== FYVE, RhoGEF and PH domain-containing protein 4 (FGD4), Homo sapiens (entries 1 to 196 of 392) ==

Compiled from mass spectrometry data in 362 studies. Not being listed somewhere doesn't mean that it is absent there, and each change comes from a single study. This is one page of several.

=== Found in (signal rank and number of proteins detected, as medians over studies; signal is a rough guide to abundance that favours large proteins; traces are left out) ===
- brain organoids (Homo sapiens with Oropouche virus): rank 550 of 5200 (1 study)
- aortic smooth muscle cells: rank 610 of 5300 (1 study)
- iPSC-derived cortical neurons: rank 710 of 4600 (1 study)
- hTERT RPE-1 cells: rank 910 of 7100 (3 studies, 840 to 2600)
- soleus muscle: rank 820 of 5800 (1 study)
- EBC-1 cells: rank 1100 of 7100 (1 study)
- fibroblasts (Homo sapiens with Murine respirovirus): rank 1200 of 7300 (1 study)
- naive pluripotent stem cells: rank 1100 of 4300 (1 study)
- kidney tubular epithelial cells: rank 1600 of 9200 (1 study)
- SK-MEL-28 cells: rank 2100 of 11000 (1 study)
- kidney cortex: rank 1600 of 6200 (1 study)
- mesangial cells: rank 1700 of 6800 (1 study)
- blood platelets: rank 1200 of 3700 (2 studies, 890 to 1500)
- iPSC-derived neuronal cells: rank 1800 of 7600 (1 study)
- BT-20 cells: rank 1900 of 8100 (1 study)
- induced neurons: rank 1600 of 5900 (5 studies, 1200 to 2100)
- iPSC-derived neural cells: rank 2000 of 8300 (1 study)
- OCI-Ly1 cells: rank 2000 of 7900 (1 study)
- myotubes: rank 1600 of 4800 (1 study)
- MEL202 R625G-DEG cells: rank 2000 of 7900 (1 study)
- iPSC-derived neurons: rank 1900 of 6800 (6 studies, 150 to 3800)
- IGROV1 cells: rank 1700 of 5200 (1 study)
- enteroids: rank 1800 of 6300 (1 study)
- NCI-H1568 cells: rank 2000 of 7200 (1 study)
- lung microvascular endothelial cells: rank 1600 of 4600 (1 study)
- pancreas: rank 1900 of 6200 (1 study)
- 2102Ep cells: rank 1400 of 3200 (1 study)
- platelets: rank 1400 of 3300 (4 studies, 1200 to 1600)
- LS1034 cells: rank 2200 of 7900 (1 study)
- cultured breast cell line: rank 2100 of 6900 (1 study)
- Ishikawa cells: rank 1800 of 5400 (2 studies, 1400 to 2200)
- Hep3B2.1-7 cells: rank 2100 of 6600 (1 study)
- pleura: rank 1900 of 5500 (1 study)
- bronchial epithelial cells (Homo sapiens with Severe acute respiratory syndrome coronavirus 2): rank 1900 of 5400 (1 study)
- NCI-H292 cells: rank 2000 of 6000 (1 study)
- embryonic stem cells: rank 2300 of 7200 (5 studies, 2200 to 4600)
- SNU-423 cells: rank 2200 of 6600 (1 study)
- SUM159PT cells: rank 2200 of 6800 (2 studies, 1900 to 2500)
- K029A cells: rank 2200 of 6600 (1 study)
- skeletal muscle: rank 1900 of 5100 (1 study)
- ovarian clear cell carcinoma cells: rank 2100 of 6100 (1 study)
- SW1463 cells: rank 2500 of 8600 (1 study)
- endothelial cells: rank 1800 of 4300 (1 study)
- metastatic pancreatic ductal adenocarcinoma tumor: rank 2300 of 7000 (1 study)
- esophagus: rank 2100 of 5900 (2 studies, 1700 to 2500)
- intestinal organoid monolayers (Homo sapiens with microbial community): rank 2200 of 6300 (1 study)
- SKOV3-IP1 cells: rank 2200 of 6300 (1 study)
- iPSC-derived retinal pigment epithelium: rank 2400 of 7600 (1 study)
- intestinal epithelial cell monolayers: rank 2100 of 5500 (1 study)
- blood neutrophils: rank 1800 of 4000 (6 studies, 690 to 2800)
- skeletal muscle fibers: rank 1600 of 3200 (1 study)
- bronchial epithelial cells (Homo sapiens with Severe acute respiratory syndrome-related coronavirus): rank 2100 of 5400 (1 study)
- RPE1 cells: rank 2100 of 5100 (2 studies, 1200 to 3000)
- liver spheroids: rank 2300 of 5900 (1 study)
- Huh7 cells: rank 2900 of 9000 (4 studies, 1400 to 4000)
- induced pluripotent stem cells: rank 2700 of 7800 (13 studies, middle half 2300 to 3900)
- hCMEC/D3 cells: rank 2300 of 5500 (2 studies, 2100 to 2500)
- fibroblasts: rank 2600 of 7000 (2 studies, 1200 to 4000)
- bronchial epithelial cells: rank 2300 of 5500 (1 study)
- kidney tubulointerstitium: rank 2600 of 6800 (1 study)
- kidney tubules: rank 2200 of 5000 (1 study)
- renal proximal tubular epithelial cells: rank 2700 of 7500 (1 study)
- monocyte-derived macrophages: rank 2400 of 5800 (2 studies, 2300 to 2500)
- NB4 cells: rank 2000 of 3800 (1 study)
- trophectoderm-like cells: rank 3000 of 8600 (1 study)
- renal proximal tubular epithelial cells (Homo sapiens with BK polyomavirus): rank 2800 of 7500 (1 study)
- WM239A cells: rank 2700 of 7200 (1 study)
- fibroblasts (Homo sapiens with human cytomegalovirus): rank 2600 of 6600 (1 study)
- Caco-2 cells: rank 2500 of 6000 (4 studies, 1900 to 3700)
- AsPC-1 cells: rank 2700 of 6700 (1 study)
- N/TERT-1 keratinocytes: rank 2700 of 6900 (1 study)
- iPSC-derived microglia: rank 2700 of 6700 (2 studies, 1900 to 3500)
- TT cells: rank 3000 of 8100 (1 study)
- urothelial cells (Homo sapiens with BK polyomavirus): rank 2900 of 7500 (1 study)
- urothelial cells: rank 2900 of 7500 (1 study)
- melanoma: rank 2900 of 7400 (2 studies, 2500 to 3200)
- endothelial colony forming cells: rank 3100 of 8300 (1 study)
- dermal microvascular endothelial cells: rank 2700 of 6500 (1 study)
- SNU-C5 cells (Homo sapiens with Escherichia coli): rank 3200 of 9100 (1 study)
- iPSC-derived macrophages: rank 2900 of 7200 (2 studies, 2600 to 3200)
- 1321N1 cells: rank 3500 of 11000 (1 study)
- Calu-3 cells (Homo sapiens with Severe acute respiratory syndrome coronavirus 2): rank 2900 of 7400 (4 studies, 1700 to 3500)
- A549 cells (Homo sapiens with Influenza A virus): rank 3200 of 8800 (2 studies, 2100 to 4300)
- synovial membrane: rank 2800 of 7000 (1 study)
- Ewing sarcoma cells: rank 2900 of 7300 (1 study)
- neutrophils: rank 1900 of 3100 (4 studies, 1900 to 2100)
- MNT-1 cells: rank 2600 of 5800 (2 studies, 1700 to 3500)
- SNU-C5 cells: rank 3100 of 8000 (1 study)
- skin fibroblasts: rank 2800 of 6500 (2 studies, 2400 to 3300)
- MM.1S cells: rank 2700 of 6100 (4 studies, 1500 to 3100)
- HFFF-TERT fibroblasts (Homo sapiens with Vaccinia virus): rank 3000 of 6900 (2 studies, 2000 to 3900)
- pluripotent stem cells: rank 2700 of 5600 (1 study)
- peripheral blood mononuclear cells: rank 2900 of 6500 (2 studies, 2400 to 3300)
- coronary artery smooth muscle cells: rank 2200 of 3800 (1 study)
- LS180 cells: rank 3800 of 11000 (1 study)
- HUVEC: rank 2900 of 6500 (5 studies, 1200 to 5900)
- embryoid bodies: rank 3100 of 7200 (1 study)
- osteoblasts: rank 3100 of 7100 (1 study)
- heart left ventricle: rank 3000 of 6800 (2 studies, 2400 to 3600)
- intermediate monocytes: rank 2300 of 4100 (1 study)
- blood outgrowth endothelial cells: rank 3400 of 8300 (1 study)
- HFFF-TERT fibroblasts: rank 3100 of 6900 (2 studies, 2200 to 4000)
- pancreatic tumor: rank 3400 of 8200 (2 studies, 3100 to 3600)
- neural progenitor cells: rank 3200 of 7500 (2 studies, 3200 to 3300)
- glioblastoma: rank 3400 of 8300 (2 studies, 3200 to 3600)
- cholangiocytes: rank 3300 of 7500 (1 study)
- temporal cortex: rank 2800 of 5300 (1 study)
- hepatocyte spheroids: rank 2200 of 3400 (2 studies, 2000 to 2400)
- luminal progenitor cells: rank 2900 of 5800 (1 study)
- D283 Med cells: rank 3700 of 9600 (1 study)
- Hs 578T cells: rank 2900 of 5500 (1 study)
- Caco-2 cells (Homo sapiens with Severe acute respiratory syndrome coronavirus 2): rank 2800 of 5200 (3 studies, 2600 to 3700)
- Calu-3 cells: rank 3400 of 7400 (2 studies, 3000 to 3700)
- colon goblet cells: rank 3200 of 6800 (1 study)
- KCNR cells: rank 3700 of 8700 (1 study)
- colon mucosa: rank 2800 of 4900 (1 study)
- A549-ACE2 cells (Homo sapiens with Severe acute respiratory syndrome coronavirus 2): rank 3100 of 6300 (1 study)
- cardiac fibroblasts: rank 2500 of 3900 (1 study)
- Ramos cells: rank 3300 of 6700 (2 studies, 3100 to 3400)
- colorectal tumor: rank 4000 of 10000 (1 study)
- stem cell-derived islets: rank 2700 of 4700 (1 study)
- liver: rank 3000 of 5600 (7 studies, 1400 to 3500)
- cancer-associated fibroblasts: rank 3300 of 6700 (2 studies, 1900 to 4700)
- KYSE-270 cells: rank 3700 of 8300 (1 study)
- SK-OV-3 cells: rank 2800 of 4800 (3 studies, 1900 to 3100)
- granulosa cells: rank 2400 of 3700 (2 studies, 1800 to 3000)
- tumor: rank 3200 of 6200 (1 study)
- GP2d cells: rank 3200 of 6200 (1 study)
- MD55A3 cells: rank 3600 of 7700 (1 study)
- MDA-MB-468 cells: rank 3800 of 8800 (2 studies, 3300 to 4300)
- HPAC cells: rank 3200 of 6100 (1 study)
- osteosarcoma cells: rank 3400 of 7100 (1 study)
- cerebral organoids: rank 3500 of 7200 (4 studies, 2400 to 3900)
- MAST109 cells: rank 3800 of 8700 (1 study)
- A549-ACE2 cells: rank 3300 of 6300 (1 study)
- HFFF-TERT fibroblasts (Homo sapiens with human cytomegalovirus): rank 3200 of 5800 (1 study)
- SU.86.86 cells: rank 3800 of 7900 (1 study)
- cancer cell lines: rank 3500 of 6600 (1 study)
- neural stem cells: rank 3900 of 8400 (2 studies, 3500 to 4300)
- U937 cells: rank 3600 of 6800 (2 studies, 3300 to 3800)
- HFFF-TERT fibroblasts (Homo sapiens with Human betaherpesvirus 5): rank 3600 of 7000 (2 studies)
- hepatocytes: rank 3100 of 5200 (2 studies)
- pancreatic islets: rank 3000 of 4700 (3 studies, 1900 to 4300)
- kidney: rank 2900 of 4500 (3 studies, 2600 to 3100)
- hippocampus: rank 3000 of 4800 (1 study)
- bone marrow plasma cells: rank 3400 of 5900 (1 study)
- placenta barrier model: rank 3700 of 7000 (1 study)
- pluripotent stem cell-derived neurons: rank 2800 of 4100 (1 study)
- LGG275 astrocytoma cells: rank 3200 of 5300 (1 study)
- primary hepatocytes: rank 3200 of 5400 (2 studies, 3000 to 3500)
- MCF7 and T47D cells: rank 3800 of 7400 (1 study)
- keratinocytes: rank 3100 of 4900 (1 study)
- myocardium: rank 3500 of 6000 (1 study)
- pancreatic stroma: rank 3300 of 5300 (1 study)
- iPSC-derived astrocytes: rank 3700 of 6900 (2 studies, 2700 to 4700)
- HaCaT cells (Homo sapiens with Human alphaherpesvirus 1): rank 3400 of 5800 (1 study)
- HFFF2 cells (Homo sapiens with Human betaherpesvirus 5): rank 3700 of 6800 (1 study)
- COR-L24 cells: rank 4200 of 8500 (1 study)
- A-498 cells: rank 3900 of 7400 (1 study)
- colon: rank 3500 of 5800 (2 studies, 2500 to 4400)
- AML cells: rank 3400 of 5700 (1 study)
- bone marrow mesenchymal stem cells: rank 3800 of 7100 (1 study)
- HT-29 cells: rank 4400 of 9100 (3 studies, 2300 to 5100)
- low-grade serous ovarian carcinoma cell lines: rank 3400 of 5500 (1 study)
- U1 cells (Homo sapiens with Human immunodeficiency virus 1): rank 3700 of 6400 (1 study)
- Mast97 cells: rank 4300 of 8700 (1 study)
- HaCaT cells: rank 4200 of 8400 (3 studies, 3500 to 5700)
- medulloblastoma: rank 4200 of 8200 (1 study)
- hippocampal graft (Homo sapiens with Mus musculus): rank 4000 of 7600 (1 study)
- iPSC-derived dopaminergic neurons: rank 4300 of 8800 (1 study)
- MCF10A cells: rank 4000 of 7300 (4 studies, 2200 to 4500)
- prefrontal cortex: rank 4300 of 8500 (1 study)
- SH-SY5Y cells: rank 4400 of 9000 (6 studies, 1800 to 6600)
- MIA PaCa-2 cells: rank 4300 of 8600 (1 study)
- medulloblastoma tumor: rank 4300 of 8300 (1 study)
- KM12L4a cells: rank 3500 of 5600 (1 study)
- ARPE-19 cells: rank 4300 of 8300 (1 study)
- microglia: rank 4000 of 7200 (1 study)
- brain microvascular endothelial cells: rank 3800 of 6500 (2 studies, 3600 to 4000)
- iPSC-derived cardiomyocytes: rank 4900 of 11000 (1 study)
- LPS141 cells: rank 3900 of 6600 (1 study)
- brain: rank 3500 of 5500 (2 studies, 3000 to 4100)
- T47D cells: rank 3300 of 4800 (1 study)
- NIH:OVCAR-3 cells: rank 3400 of 4900 (1 study)
- exocrine pancreas parenchyma: rank 3700 of 5900 (1 study)
- SK-MEL-239 cells: rank 3300 of 4700 (1 study)
- JHOC-5 cells: rank 4000 of 6900 (2 studies, 3200 to 4700)
- midbrain organoids: rank 3800 of 6300 (1 study)
- KM12C cells: rank 4000 of 6800 (1 study)
- VCaP cells: rank 3800 of 6300 (2 studies)
- AMO-1 cells: rank 3500 of 5300 (1 study)
- BJ-5ta cells: rank 3900 of 6400 (1 study)
- skin organoid epidermis: rank 4100 of 7100 (1 study)
- 1BR3-hTERT cells: rank 4200 of 7400 (1 study)
- A375 cells: rank 4400 of 8000 (5 studies, 3600 to 5500)
- gingival fibroblasts (Homo sapiens with Human alphaherpesvirus 1): rank 3500 of 5200 (1 study)